**PE 20:4_24:0**

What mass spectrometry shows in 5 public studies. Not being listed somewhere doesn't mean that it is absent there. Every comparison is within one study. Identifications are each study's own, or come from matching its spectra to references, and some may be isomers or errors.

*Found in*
  Abram cells (Canis lupus familiaris)	1 study
  Bliley cells (Canis lupus familiaris)	1 study
  C2 cells (Canis lupus familiaris)	1 study
  CML10C2 cells (Canis lupus familiaris)	1 study
  CMT12 cells (Canis lupus familiaris)	1 study
  CMT27 cells (Canis lupus familiaris)	1 study
  D17 cells (Canis lupus familiaris)	1 study
  DH82 cells (Canis lupus familiaris)	1 study
  Den-HSA cells (Canis lupus familiaris)	1 study
  HMPOS cells (Canis lupus familiaris)	1 study
  OS24 cells (Canis lupus familiaris)	1 study
  OSA8 cells (Canis lupus familiaris)	1 study
  PARKS cells (Canis lupus familiaris)	1 study
  SB cells (Canis lupus familiaris)	1 study
  STSA-1 cells (Canis lupus familiaris)	1 study
  Tyler1 cells (Canis lupus familiaris)	1 study
  RCC4 cells (Homo sapiens)	1 study
  liver (Mus musculus)	1 study
  CD8+ T cells (Mus musculus)	1 study
  bone marrow-derived macrophages (Mus musculus)	1 study